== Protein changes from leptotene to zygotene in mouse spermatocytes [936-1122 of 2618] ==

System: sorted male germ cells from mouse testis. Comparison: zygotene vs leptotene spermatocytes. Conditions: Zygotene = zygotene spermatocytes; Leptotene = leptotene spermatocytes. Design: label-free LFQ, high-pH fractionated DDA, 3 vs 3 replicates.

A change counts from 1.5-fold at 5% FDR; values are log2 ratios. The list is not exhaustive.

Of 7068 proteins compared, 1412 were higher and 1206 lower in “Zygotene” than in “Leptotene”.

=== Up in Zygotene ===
Ssr1 (Translocon-associated protein subunit alpha): +1.4, 3/3 agree; Stk17b (Serine/threonine-protein kinase 17B): +1.4, 3/3 agree; Nr2c2 (Nuclear receptor subfamily 2 group C member 2): +1.4, 3/3 agree; Pogz (Pogo transposable element with ZNF domain): +1.4, 3/3 agree; Gtpbp8 (GTP-binding protein 8): +1.4, 3/3 agree; Mpc1 (Mitochondrial pyruvate carrier 1): +1.4, 3/3 agree; Vkorc1l1 (Vitamin K epoxide reductase complex subunit 1-like protein 1): +1.4, 3/3 agree; Snx19 (Sorting nexin-19): +1.4, 3/3 agree; Tmem256 (Transmembrane protein 256): +1.3, 3/3 agree; Ano10 (Anoctamin-10): +1.3, 3/3 agree; Pigu (GPI-anchor transamidase component PIGU): +1.3, 3/3 agree; Phyhipl (Phytanoyl-CoA hydroxylase-interacting protein-like): +1.3, 3/3 agree; Cables2 (CDK5 and ABL1 enzyme substrate 2): +1.3, 3/3 agree; Capn1 (Calpain-1 catalytic subunit): +1.3, 3/3 agree; Wdr19 (WD repeat-containing protein 19): +1.3, 3/3 agree; Gnl3l (Guanine nucleotide-binding protein-like 3-like protein): +1.3, 3/3 agree.
Pigo (GPI ethanolamine phosphate transferase 3, catalytic subunit): +1.3, 3/3 agree; Echdc1 (Ethylmalonyl-CoA decarboxylase): +1.3, 3/3 agree; Clcc1 (Chloride channel CLIC-like protein 1): +1.3, 3/3 agree; Noa1 (Nitric oxide-associated protein 1): +1.3, 3/3 agree; Rsph1 (Radial spoke head 1 homolog): +1.3, 3/3 agree; Dnajc10 (DnaJ homolog subfamily C member 10): +1.3, 3/3 agree; Bub1 (Mitotic checkpoint serine/threonine-protein kinase BUB1): +1.3, 3/3 agree; Mesd (LRP chaperone MESD): +1.3, 3/3 agree; Ndufs6 (NADH dehydrogenase [ubiquinone] iron-sulfur protein 6, mitochondrial): +1.3, 3/3 agree; St8sia4 (CMP-N-acetylneuraminate-poly-alpha-2,8-sialyltransferase): +1.3, 3/3 agree; Qpctl (Glutaminyl-peptide cyclotransferase-like protein): +1.3, 3/3 agree; Mpdu1 (Mannose-P-dolichol utilization defect 1 protein): +1.3, 3/3 agree; Sel1l (Protein sel-1 homolog 1): +1.3, 3/3 agree; Tmem185a/Tmem185b (Transmembrane protein 185A): +1.3, 3/3 agree; Rwdd4 (RWD domain-containing protein 4): +1.3, 3/3 agree; As3mt (Arsenite methyltransferase): +1.3, 3/3 agree.
Rnf121 (E3 ubiquitin ligase Rnf121): +1.3, 3/3 agree; Zfp91 (E3 ubiquitin-protein ligase ZFP91): +1.3, 3/3 agree; Sec63 (Translocation protein SEC63 homolog): +1.3, 3/3 agree; Kiaa2013 (Uncharacterized protein KIAA2013): +1.3, 3/3 agree; Smpd1 (Sphingomyelin phosphodiesterase): +1.3, 3/3 agree; Higd2a (HIG1 domain family member 2A): +1.3, 2/2 agree; Tom1l2 (TOM1-like protein 2): +1.3, 3/3 agree; Znf746 (Zinc finger protein 746): +1.3, 3/3 agree; Q9CYI0 (Protein Njmu-R1): +1.3, 3/3 agree; Tanc2 (Protein TANC2): +1.3, 3/3 agree; Rmnd5a (E3 ubiquitin-protein ligase RMND5A): +1.3, 3/3 agree; Iqcb1 (IQ calmodulin-binding motif-containing protein 1): +1.3, 3/3 agree; Polh (DNA polymerase eta): +1.3, 3/3 agree; Baiap2l1 (BAR/IMD domain-containing adapter protein 2-like 1): +1.3, 3/3 agree; Entpd2 (Ectonucleoside triphosphate diphosphohydrolase 2): +1.3, 3/3 agree; Cox7a2l (Cytochrome c oxidase subunit 7A2-like, mitochondrial): +1.3, 3/3 agree.
Hsf5 (Heat shock factor protein 5): +1.3, 3/3 agree; Ccnl1 (Cyclin-L1): +1.3, 3/3 agree; Hibadh (3-hydroxyisobutyrate dehydrogenase, mitochondrial): +1.3, 3/3 agree; Ndufa11 (NADH dehydrogenase [ubiquinone] 1 alpha subcomplex subunit 11): +1.3, 3/3 agree; Phf20l1 (PHD finger protein 20-like protein 1): +1.3, 3/3 agree; Aff4 (AF4/FMR2 family member 4): +1.3, 3/3 agree; Rsph9 (Radial spoke head protein 9 homolog): +1.3, 3/3 agree; Mlec (Malectin): +1.3, 3/3 agree; Fmnl3 (Formin-like protein 3): +1.3, 3/3 agree; Atp6ap1 (V-type proton ATPase subunit S1): +1.3, 3/3 agree; Fam20b (Glycosaminoglycan xylosylkinase): +1.3, 3/3 agree; Slc25a51 (Mitochondrial nicotinamide adenine dinucleotide transporter SLC25A51): +1.3, 3/3 agree; Acadsb (Short/branched chain specific acyl-CoA dehydrogenase, mitochondrial): +1.3, 3/3 agree; Col2a1 (Collagen alpha-1(II) chain): +1.3, 3/3 agree; Ddost (Dolichyl-diphosphooligosaccharide--protein glycosyltransferase 48 kDa subunit): +1.3, 3/3 agree; Tmem35b (Transmembrane protein 35B): +1.3, 3/3 agree.
Ndufb1 (NADH dehydrogenase [ubiquinone] 1 beta subcomplex subunit 1): +1.3, 3/3 agree; Ift56 (Intraflagellar transport protein 56): +1.3, 3/3 agree; Ncoa5 (Nuclear receptor coactivator 5): +1.3, 3/3 agree; Adam17 (Disintegrin and metalloproteinase domain-containing protein 17): +1.3, 3/3 agree; Rft1 (Man(5)GlcNAc(2)-PP-dolichol translocation protein RFT1): +1.3, 3/3 agree; Cwc27 (Spliceosome-associated protein CWC27 homolog): +1.3, 3/3 agree; Rab6a (Ras-related protein Rab-6A): +1.3, 3/3 agree; Mtnd4 (NADH-ubiquinone oxidoreductase chain 4): +1.2, 3/3 agree; Lactb (Serine beta-lactamase-like protein LACTB, mitochondrial): +1.2, 3/3 agree; Rpn2 (Dolichyl-diphosphooligosaccharide--protein glycosyltransferase subunit 2): +1.2, 3/3 agree; Ikbip (Inhibitor of nuclear factor kappa-B kinase-interacting protein): +1.2, 3/3 agree; Mrpl55 (Large ribosomal subunit protein mL55): +1.2, 3/3 agree; Aga (N(4)-(beta-N-acetylglucosaminyl)-L-asparaginase): +1.2, 3/3 agree; Dgat1 (Diacylglycerol O-acyltransferase 1): +1.2, 3/3 agree; Jarid2 (Protein Jumonji): +1.2, 3/3 agree; Pam16 (Mitochondrial import inner membrane translocase subunit TIM16): +1.2, 3/3 agree.
Whr1 (Winged helix repair factor 1): +1.2, 3/3 agree; Hormad2 (HORMA domain-containing protein 2): +1.2, 3/3 agree; Cdadc1 (Cytidine and dCMP deaminase domain-containing protein 1): +1.2, 3/3 agree; Piga (Phosphatidylinositol N-acetylglucosaminyltransferase subunit A): +1.2, 3/3 agree; Ccdc88b (Coiled-coil domain-containing protein 88B): +1.2, 3/3 agree; Nxt2 (NTF2-related export protein 2): +1.2, 3/3 agree; Csnk1g2 (Casein kinase I isoform gamma-2): +1.2, 3/3 agree; Ankib1 (Ankyrin repeat and IBR domain-containing protein 1): +1.2, 3/3 agree; Macroh2a2 (Core histone macro-H2A.2): +1.2, 3/3 agree; Tmem67 (Meckelin): +1.2, 3/3 agree; Hectd2 (Probable E3 ubiquitin-protein ligase HECTD2): +1.2, 3/3 agree; Surf4 (Surfeit locus protein 4): +1.2, 3/3 agree; Gatad1 (GATA zinc finger domain-containing protein 1): +1.2, 3/3 agree.

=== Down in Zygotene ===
Ung (Uracil-DNA glycosylase): -1.3, 3/3 agree; Znf516 (Zinc finger protein 516): -1.3, 3/3 agree; Mllt3 (Protein AF-9): -1.3, 2/2 agree; Anxa4 (Annexin A4): -1.3, 3/3 agree; Tpm3 (Tropomyosin alpha-3 chain): -1.3, 3/3 agree; Nlrp4c (NACHT, LRR and PYD domains-containing protein 4C): -1.3, 3/3 agree; Brix1 (Ribosome biogenesis protein BRX1 homolog): -1.3, 3/3 agree; Ell (RNA polymerase II elongation factor ELL): -1.3, 3/3 agree; Acot1 (Acyl-coenzyme A thioesterase 1): -1.3, 3/3 agree; Shroom2 (Protein Shroom2): -1.3, 3/3 agree; Rps6kb1 (Ribosomal protein S6 kinase beta-1): -1.3, 3/3 agree; Fbxo10 (F-box only protein 10): -1.3, 3/3 agree; Rnpep (Aminopeptidase B): -1.3, 3/3 agree; Dcaf11 (DDB1- and CUL4-associated factor 11): -1.3, 3/3 agree; Purb (Transcriptional regulator protein Pur-beta): -1.3, 3/3 agree.
Eml1 (Echinoderm microtubule-associated protein-like 1): -1.3, 2/2 agree; Mlst8 (Target of rapamycin complex subunit LST8): -1.3, 3/3 agree; Smarcal1 (SWI/SNF-related matrix-associated actin-dependent regulator of chromatin subfamily A-like protein 1): -1.3, 3/3 agree; Mpp7 (MAGUK p55 subfamily member 7): -1.3, 3/3 agree; Uaca (Uveal autoantigen with coiled-coil domains and ankyrin repeats): -1.3, 3/3 agree; Atp1b1 (Sodium/potassium-transporting ATPase subunit beta-1): -1.3, 3/3 agree; Alkbh5 (RNA demethylase ALKBH5): -1.3, 3/3 agree; Rbbp4 (Histone-binding protein RBBP4): -1.3, 3/3 agree; Pxylp1 (2-phosphoxylose phosphatase 1): -1.3, 3/3 agree; Chuk (Inhibitor of nuclear factor kappa-B kinase subunit alpha): -1.3, 3/3 agree; Ctu2 (Cytoplasmic tRNA 2-thiolation protein 2): -1.3, 3/3 agree; Thbs3 (Thrombospondin-3): -1.2, 3/3 agree; Entpd4 (Ectonucleoside triphosphate diphosphohydrolase 4): -1.2, 3/3 agree; Lin54 (Protein lin-54 homolog): -1.2, 3/3 agree; Idh2 (Isocitrate dehydrogenase [NADP], mitochondrial): -1.2, 3/3 agree.
Gga2 (ADP-ribosylation factor-binding protein GGA2): -1.2, 3/3 agree; Zyx (Zyxin): -1.2, 3/3 agree; Snx18 (Sorting nexin-18): -1.2, 3/3 agree; Ncaph (Condensin complex subunit 2): -1.2, 3/3 agree; Kcna7 (Potassium voltage-gated channel subfamily A member 7): -1.2, 3/3 agree; Pkn1 (Serine/threonine-protein kinase N1): -1.2, 3/3 agree; Ezh1 (Histone-lysine N-methyltransferase EZH1): -1.2, 3/3 agree; Stau2 (Double-stranded RNA-binding protein Staufen homolog 2): -1.2, 3/3 agree; Agap1 (Arf-GAP with GTPase, ANK repeat and PH domain-containing protein 1): -1.2, 3/3 agree; Rcn3 (Reticulocalbin-3): -1.2, 2/2 agree; Hint1 (Adenosine 5'-monophosphoramidase HINT1): -1.2, 3/3 agree; Zfand6 (AN1-type zinc finger protein 6): -1.2, 3/3 agree; Ctnnd2 (Catenin delta-2): -1.2, 3/3 agree; Grb2 (Growth factor receptor-bound protein 2): -1.2, 3/3 agree; Pls3 (Plastin-3): -1.2, 3/3 agree.
Dpep1 (Dipeptidase 1): -1.2, 3/3 agree; Septin8 (Septin-8): -1.2, 3/3 agree; Sh3kbp1 (SH3 domain-containing kinase-binding protein 1): -1.2, 3/3 agree; Bclaf3 (BCLAF1 and THRAP3 family member 3): -1.2, 3/3 agree; Egln1 (Egl nine homolog 1): -1.2, 3/3 agree; Prkcb (Protein kinase C beta type): -1.2, 3/3 agree; Nutf2 (Nuclear transport factor 2): -1.2, 3/3 agree; Xrn1 (5'-3' exoribonuclease 1): -1.2, 3/3 agree; Polr3g (DNA-directed RNA polymerase III subunit RPC7): -1.2, 3/3 agree; Vps37b (Vacuolar protein sorting-associated protein 37B): -1.2, 3/3 agree; Ptgis (Prostacyclin synthase): -1.2, 3/3 agree; Foxm1 (Forkhead box protein M1): -1.2, 3/3 agree; Zglp1 (GATA-type zinc finger protein 1): -1.2, 3/3 agree; Scnm1 (Sodium channel modifier 1): -1.2, 3/3 agree; Bid (BH3-interacting domain death agonist): -1.2, 3/3 agree.
Psma2 (Proteasome subunit alpha type-2): -1.2, 3/3 agree; Cnst (Consortin): -1.2, 3/3 agree; Zc3hav1l (Zinc finger CCCH-type antiviral protein 1-like): -1.2, 3/3 agree; Kif13a (Kinesin-like protein KIF13A): -1.2, 3/3 agree; Fads1 (Acyl-CoA (8-3)-desaturase): -1.2, 3/3 agree; Pdcl3 (Phosducin-like protein 3): -1.2, 3/3 agree; RO60 (RNA-binding protein Ro60): -1.2, 3/3 agree; Nr3c1 (Glucocorticoid receptor): -1.2, 3/3 agree; Gnb4 (Guanine nucleotide-binding protein subunit beta-4): -1.2, 3/3 agree; Tmed2 (Transmembrane emp24 domain-containing protein 2): -1.2, 3/3 agree; Zfyve26 (Zinc finger FYVE domain-containing protein 26): -1.2, 3/3 agree; Ptprf (Receptor-type tyrosine-protein phosphatase F): -1.2, 3/3 agree; Tango6 (Transport and Golgi organization protein 6 homolog): -1.2, 3/3 agree; Tdrd1 (Tudor domain-containing protein 1): -1.2, 3/3 agree; Anxa6 (Annexin A6): -1.2, 3/3 agree.
Sord (Sorbitol dehydrogenase): -1.2, 3/3 agree; Fermt2 (Fermitin family homolog 2): -1.2, 3/3 agree; Ube2c (Ubiquitin-conjugating enzyme E2 C): -1.2, 3/3 agree; Cnn1 (Calponin-1): -1.2, 3/3 agree; Shc1 (SHC-transforming protein 1): -1.2, 3/3 agree; Prkar2b (cAMP-dependent protein kinase type II-beta regulatory subunit): -1.2, 3/3 agree; Cacul1 (CDK2-associated and cullin domain-containing protein 1): -1.2, 3/3 agree; Snapc1 (snRNA-activating protein complex subunit 1): -1.2, 3/3 agree; Pla2g15 (Lysosomal phospholipase A and acyltransferase): -1.2, 3/3 agree; Ccdc12 (Coiled-coil domain-containing protein 12): -1.2, 3/3 agree; Mrpl58 (Large ribosomal subunit protein mL62): -1.2, 3/3 agree; Ppt2 (Lysosomal thioesterase PPT2): -1.2, 3/3 agree; Ncdn (Neurochondrin): -1.2, 3/3 agree; Nmral1 (NmrA-like family domain-containing protein 1): -1.2, 3/3 agree; Pycr3 (Pyrroline-5-carboxylate reductase 3): -1.2, 3/3 agree.
Lxn (Latexin): -1.2, 3/3 agree; Cdk10 (Cyclin-dependent kinase 10): -1.2, 3/3 agree; Mri1 (Methylthioribose-1-phosphate isomerase): -1.2, 3/3 agree; Nrp1 (Neuropilin-1): -1.2, 3/3 agree.